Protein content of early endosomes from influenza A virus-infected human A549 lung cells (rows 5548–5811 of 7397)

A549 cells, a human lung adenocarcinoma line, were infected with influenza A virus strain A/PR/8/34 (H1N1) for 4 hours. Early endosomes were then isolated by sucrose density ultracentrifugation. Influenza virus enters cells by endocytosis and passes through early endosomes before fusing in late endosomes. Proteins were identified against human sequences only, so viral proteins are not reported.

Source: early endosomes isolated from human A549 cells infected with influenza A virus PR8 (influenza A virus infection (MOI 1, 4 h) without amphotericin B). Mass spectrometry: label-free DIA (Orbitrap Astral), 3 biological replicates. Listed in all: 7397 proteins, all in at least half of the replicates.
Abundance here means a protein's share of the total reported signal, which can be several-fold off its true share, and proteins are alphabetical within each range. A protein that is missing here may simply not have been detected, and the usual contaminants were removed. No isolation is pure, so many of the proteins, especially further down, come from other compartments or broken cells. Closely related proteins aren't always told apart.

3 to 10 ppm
CUB domain containing protein 1 (A0A0Y0BS51); ABCF3; ABT1; ACAP2; ADAM23; ADNP; AGMO; AHCTF1; AKAP10; AKT1; ALPK1.
ANAPC1; ANGPTL4; ANKRD13A; AP1S2; AP4B1; AP4S1; APBB2; APOBEC3B; ARHGAP29; ARID1A; ASB6.
ATG12; ATP10D; ATP8A1; Paraoxonase (B4DW02); BBX; BCAT1; BIRC2; BNIP3; BRCC3; BUD13; BUD23.
C11orf54; C9orf72; CA3; CADM2; CBFB; CBR4; CCDC59; CCDC88C; CD82; CDK6; CDS1.
CENPV; CHTF18; CLIP2; CMTR1; CNOT6L; CNTNAP3B; COBL; CPSF1; CTNNAL1; CYP1B1; DENND5B.
DIXDC1; DKFZp313F1310; DNAJC14; DNAJC16; DNAJC19; DPF2; DPH1; DYRK1A; EARS2; EIF4A2; EML3.
ENOPH1; ENTR1; ERCC4; EVL; F8A1; FAHD1; FAM114A1; FAM120B; FAM193A; FASTKD2; FBN2.
FBXO2; FIP1L1; FMOD; FNBP1L; FNBP4; FNIP1; FXN; FZD5; GFM2; GGT7; GID4.
GINS4; GLYR1; GTF3C5; GTPBP2; H2AC11/H2AC7/H2AC20/…; HAUS2; HAUS3; HERC1; HSD17B7; IFT22; IFT70A.
IgH; ITGA10; JMY; KDM1A; KIAA0930; KIF1C; KLHDC4; KLHL22; KTI12; LIX1L; LMOD3.
LRCH4; LRRC8B; LTBR; LYPD1; MAD1L1; MAP3K3; MCOLN2; MEN1; METAP1; METTL13; MMTAG2.
MRPL16; MRPL44; MRPS15; MRPS25; MRPS31; MSI2; MUC13; MVB12A; MYH14; MZT2B; NCOA7.
NDUFA13; NDUFB3; NEIL2; NEMP2; NIFK; NKIRAS2; NLGN2; NOP9; NOSTRIN; NRBP2; NSMCE3.
NUB1; NUF2; NUP42; NUP43; OLFML2A; ORM1; ORM2; OTUD7B; OTULIN; PANX1; PAXX.
PCCB; PCSK1N; PCYT2; PDE8B; PDHX; PDLIM2; PEF1; PGGT1B; PGM3; PHF2; PLEKHO2.
PLXNA2; PNO1; PODXL2; POLA2; POLD3; POLR1B; PPHLN1; PPIP5K2; PPM1F; PPP4R3B; PPWD1.
PRMT3; PTGR3; PUM3; PURB; PXMP3; Actin, cytoplasmic 1 (Q53G99); R3HDM2; RAB39B; RAD18; RALGPS2; RAP2A.
RASA3; RASSF7; RBM19; REL; REXO4; RIF1; RING1; RIOK1; RIOK3; RIOX1; RIPK2.
RMDN1; RNF14; RPAP1; RPS6KA4; RSL24D1; SACS; SARG; SESTD1; SFXN4; SH3TC1; SHCBP1.
SHPK; SKA3; SLC25A20; SLC35E2B; SLC35G1; SLC8A1; SMAD3; SMAD4; SMARCA1; SMARCA4; SMIM29.
SNRPA; SNX25; SPATS2L; SPICE1; SPRY1; SRBD1; STAT5A/STAT5B; STEEP1; STK4; STRADB; SYT11.
TBCE; TBRG4; TIMM23; TJAP1; TK1; TLR5; TLR6; TMEM250; TMEM39A; TMOD1; TNPO2.
TNRC6A; TRIM5; TRIM59; TRMT6; TSPAN33; TXNIP; UBAP2; UBE2L6; UBR5; UHRF2; UQCC1.
VPS53; VWA5B2; WDFY2; WDR62; WRNIP1; YPEL5; YTHDC1; YTHDF1; ZMIZ2; ZNF346; ZNRD2.